pch-2 (Putative pachytene checkpoint protein 2) in Caenorhabditis elegans

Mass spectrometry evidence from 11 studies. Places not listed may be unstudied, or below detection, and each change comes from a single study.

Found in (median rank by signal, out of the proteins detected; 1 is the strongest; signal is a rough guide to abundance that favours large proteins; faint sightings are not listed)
* whole organism	rank 2700 of 4300 (4 studies, 1700 to 3500)
* whole animal	rank 3400 of 5500 (2 studies, 3100 to 3600)
* L4 larva	rank 3600 of 6000 (1 study)
* whole body	rank 3500 of 5300 (4 studies, 3400 to 4100)

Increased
* day 6 vs day 0, wild type, in insoluble protein aggregates from Caenorhabditis elegans: 1.5x (n=3)